# Abhd1, Protein ABHD1, Rattus norvegicus

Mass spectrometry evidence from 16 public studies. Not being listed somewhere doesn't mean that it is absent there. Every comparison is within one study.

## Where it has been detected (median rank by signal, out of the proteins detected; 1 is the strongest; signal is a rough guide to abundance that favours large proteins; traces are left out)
- liver [no. 2000 of 3900 (6 studies, 1600 to 2500)]
- lateral septum [no. 2500 of 3800 (1 study)]
- kidney [no. 3800 of 7600 (2 studies, 3200 to 4400)]
- kidney tubules [no. 3500 of 5900 (1 study)]
- hippocampus [no. 4200 of 7300 (2 studies, 3400 to 5100)]
- neurointermediate lobe of pituitary [no. 4500 of 7800 (1 study)]
- frontal cortex [no. 4200 of 6700 (1 study)]
- glomerulus [no. 4300 of 6200 (1 study)]
- heart [no. 4500 of 6500 (2 studies, 4400 to 4600)]

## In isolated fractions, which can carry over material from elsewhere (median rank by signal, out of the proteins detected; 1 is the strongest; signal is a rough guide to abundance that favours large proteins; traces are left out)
- liver, microsomes [no. 1600 of 5400 (1 study)]

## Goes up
- angiotumoroids of primary rat breast tumor cells co-cultured with adipose-derived microvascular fragments in low-attachment culture vs spheroids of rat adipose-derived microvascular fragments grown in low-attachment culture | angiotumoroid (tumor cells plus microvascular fragments) vs microvascular fragment spheroid | 2.6-fold (n=4)